Title: 2-isopropylmalate synthase (leu-4), Neurospora crassa [Q7SFM2]

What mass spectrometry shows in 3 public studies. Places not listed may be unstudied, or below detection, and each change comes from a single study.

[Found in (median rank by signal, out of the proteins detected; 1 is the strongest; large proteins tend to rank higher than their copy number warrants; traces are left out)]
- mycelium [rank 160 of 3600 (1 study)]
- cultured cells [rank 340 of 3200 (2 studies, 240 to 440)]
- conidia [rank 370 of 3600 (1 study)]